**LOC100804119 DUF642 domain-containing protein in Glycine max**

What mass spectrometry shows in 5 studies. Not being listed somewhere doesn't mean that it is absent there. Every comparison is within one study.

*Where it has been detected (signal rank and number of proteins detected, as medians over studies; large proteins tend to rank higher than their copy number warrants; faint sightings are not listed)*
• root — rank 230 of 5500 (1 study)
• radicle — rank 660 of 3100 (1 study)
• leaf — rank 1000 of 1800 (2 studies, 720 to 1300)
• alternative protein food — rank 1900 of 4300 (1 study)

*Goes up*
• flooding (2 days) vs non-flooded, in wild type [roots including hypocotyl of 4-day-old soybean seedlings, cultivar Enrei]: 1.6x (n=3)

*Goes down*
• low phosphate vs high phosphate [first trifoliate leaves of soybean (Williams 82) seedlings grown hydroponically]: 2.6x (n=3)